**Caenorhabditis elegans rps-12 (Small ribosomal subunit protein eS12)**

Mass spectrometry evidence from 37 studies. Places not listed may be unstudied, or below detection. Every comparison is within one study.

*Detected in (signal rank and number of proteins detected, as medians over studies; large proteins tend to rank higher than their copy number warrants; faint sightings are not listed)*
embryo; no. 21 of 1900 (1 study)
adult worm; no. 36 of 2100 (1 study)
whole body; no. 85 of 4900 (10 studies, middle half 52 to 160)
larva; no. 71 of 3300 (1 study)
whole worm; no. 49 of 1400 (1 study)
dauer larva; no. 140 of 3100 (1 study)
whole organism; no. 160 of 4100 (6 studies, 26 to 960)
gravid adult; no. 140 of 3400 (1 study)
gonad; no. 190 of 2500 (1 study)
whole animal; no. 300 of 4300 (5 studies, 84 to 460)
intestine; no. 300 of 2100 (1 study)
germline; no. 220 of 720 (1 study)
young adult; no. 550 of 3000 (4 studies, 28 to 1500)
L4 larva; no. 630 of 3800 (2 studies, 74 to 1200)

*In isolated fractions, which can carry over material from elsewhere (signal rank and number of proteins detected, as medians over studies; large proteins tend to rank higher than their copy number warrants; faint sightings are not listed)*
larva, soluble fraction; no. 10 of 790 (1 study)
whole animal, polysomes; no. 40 of 2900 (1 study)
whole-animal lysate, soluble fraction; no. 140 of 4000 (1 study)
whole animal, insoluble fraction; no. 190 of 3900 (1 study)
L4 larva, mitochondria; no. 920 of 5900 (1 study)
whole-animal lysate, insoluble fraction; no. 770 of 2700 (1 study)

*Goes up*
L3 larvae (exiting dauer) vs dauer larvae, in whole daf-2(e1370) mutant Caenorhabditis elegans larvae: 2.1× (n=3)
vhl-1(ok161) mutant vs wild type, in young adult Caenorhabditis elegans worms: 1.5× (n=3)

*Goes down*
adult day 10 vs adult day 1, in single whole adult Caenorhabditis elegans worms: 3.5× (n=10)
adult day 5 vs adult day 1, in single whole adult Caenorhabditis elegans worms: 2.7× (n=11)
tif-1A RNAi vs control RNAi at adult day 12, in whole adult Caenorhabditis elegans worms fed E. coli HT115: 2× (n=5)
adult day 12 vs adult day 2, both control RNAi, in whole adult Caenorhabditis elegans worms fed E. coli HT115: 1.5× (n=5)

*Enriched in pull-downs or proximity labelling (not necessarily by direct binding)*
ATG-18::GFP pull-down in wild-type vs N2 without GFP, in anti-GFP pull-downs from adult Caenorhabditis elegans: 2.1× (n=3)